# Rattus norvegicus Ppp1cb (Serine/threonine-protein phosphatase PP1-beta catalytic subunit)

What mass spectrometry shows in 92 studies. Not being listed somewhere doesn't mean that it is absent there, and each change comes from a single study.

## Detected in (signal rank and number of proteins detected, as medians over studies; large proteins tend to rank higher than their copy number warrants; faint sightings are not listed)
colon — #220 of 1800 (1 study)
neocortex — #320 of 3300 (1 study)
bone marrow mesenchymal stromal cells — #480 of 7300 (1 study)
right ventricle — #430 of 5300 (1 study)
left atrium — #470 of 5600 (1 study)
right atrium — #480 of 5700 (1 study)
ovary — #330 of 2400 (1 study)
cerebellar white matter — #480 of 4900 (1 study)
cerebellum molecular layer — #500 of 5100 (1 study)
lung — #500 of 5100 (3 studies, 490 to 610)
cerebral cortex — #450 of 3900 (1 study)
left ventricle — #610 of 5400 (1 study)
skeletal muscle — #440 of 2600 (2 studies, 420 to 470)
INS-1E cells — #900 of 10000 (1 study)
nucleus accumbens — #700 of 5900 (2 studies, 340 to 1100)
heart left ventricle — #530 of 3100 (4 studies, 360 to 780)
C6 cells — #270 of 770 (1 study)
heart ventricle — #460 of 2100 (1 study)
primitive heart tube — #850 of 7100 (1 study)
medial prefrontal cortex — #680 of 4500 (1 study)
glomerulus — #810 of 6200 (1 study)
spinal cord — #800 of 5500 (4 studies, 400 to 1400)
heart — #730 of 4000 (11 studies, middle half 510 to 920)
submandibular gland — #800 of 4700 (1 study)
muscle — #450 of 1400 (1 study)
hippocampus — #740 of 3800 (10 studies, middle half 490 to 1400)
kidney tubules — #960 of 5900 (1 study)
testis — #700 of 3000 (4 studies, 450 to 1300)
atrial cardiomyocytes — #860 of 4400 (1 study)
heart primordium — #1200 of 7200 (1 study)
plantaris muscle — #470 of 1100 (1 study)
neurointermediate lobe of pituitary — #1300 of 7400 (2 studies, 1100 to 1500)
frontal cortex — #1200 of 5800 (2 studies, 500 to 1800)
PC12 cells — #940 of 3600 (3 studies, 570 to 1000)
spleen — #820 of 2600 (1 study)
cultured neuronal cells — #1300 of 6300 (1 study)
brain — #920 of 3000 (8 studies, middle half 720 to 1100)
cardiomyocytes — #1000 of 3500 (4 studies, 590 to 2100)
bronchoalveolar lavage fluid — #640 of 1100 (1 study)
trigeminal ganglion — #1400 of 4800 (1 study)
thymus — #1200 of 3800 (1 study)
medial amygdala — #1500 of 4500 (1 study)
kidney — #1400 of 4000 (6 studies, 820 to 3100)
astrocytes — #1100 of 2200 (2 studies, 250 to 1900)
NR8383 cells — #1800 of 6000 (1 study)
cardiac fibroblasts — #1200 of 2800 (1 study)
cortical neurons — #1400 of 3300 (2 studies, 900 to 1800)
liver — #1400 of 3500 (8 studies, middle half 1200 to 1900)
spinal dorsal horn — #990 of 1700 (1 study)
primary hepatocytes — #1200 of 2200 (1 study)
visual cortex — #1200 of 1900 (1 study)
cochlea — #1300 of 2000 (1 study)
INS-1 832/13 cells — #1700 of 3200 (1 study)
INS-1 cells — #2200 of 5000 (1 study)
oligodendrocyte precursor cells — #1800 of 3400 (1 study)
cardiomyocyte-neuron co-culture — #1600 of 2500 (1 study)
RCS cells — #1900 of 3400 (1 study)
R28 cells — #2400 of 4200 (1 study)
Sertoli cells — #2500 of 4400 (1 study)
lateral septum — #2400 of 3800 (1 study)
spermatocytes — #2800 of 4300 (1 study)
spermatids — #2800 of 4200 (1 study)

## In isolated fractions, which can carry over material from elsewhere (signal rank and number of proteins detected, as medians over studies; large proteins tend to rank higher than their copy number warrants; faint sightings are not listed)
cultured neurons, membranes — #280 of 2300 (1 study)
INS-1E cells, nucleus — #650 of 9300 (1 study)
INS-1E cells, cytoplasm — #670 of 6800 (1 study)
INS-1E cells, membranes — #1100 of 9300 (1 study)
frontal cortex, synaptosomes — #1900 of 6700 (1 study)

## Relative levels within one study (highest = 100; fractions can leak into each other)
brain 100, skeletal muscle 78, testis 60, lung 57, down to liver 15
fractions of INS-1E cells: nucleus 100, cytoplasm 83, whole 44, membranes 30

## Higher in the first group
membrane-enriched fraction of rat L6 myoblast cell line differentiated into myotubes | 1 day of differentiation vs undifferentiated myoblasts | 1.3x (n=3)
membrane-enriched fraction of rat L6 myoblast cell line differentiated into myotubes | 3 days of differentiation vs undifferentiated myoblasts | 1.8x (n=3)
membrane-enriched fraction of rat L6 myoblast cell line differentiated into myotubes | 7-day myotubes vs undifferentiated myoblasts | 2.1x (n=3)

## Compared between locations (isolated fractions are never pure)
Rattus norvegicus brain | synaptic vesicle fraction vs synaptosome fraction | 3.5x lower (n=3)
Rattus norvegicus | brain vs liver | 3.2x higher (n=3)
Rattus norvegicus INS-1E cells | membrane fraction vs total lysate | 1.6x lower (n=3)
Rattus norvegicus INS-1E cells | nucleus vs total lysate | 2.2x higher (n=3)
Rattus norvegicus | liver vs brain | 7x lower (n=8, technical repeats)
Rattus norvegicus | skeletal muscle vs liver, both fresh frozen | 4.5x higher (n=4)
Rattus norvegicus | skeletal muscle vs heart | 2.1x higher (n=8, technical repeats)
Rattus norvegicus | leg muscle vs kidney | 1.6x higher (n=4)
Rattus norvegicus | testis vs kidney | 1.6x higher (n=4)
Rattus norvegicus | testis vs liver | 2.8x higher (n=3)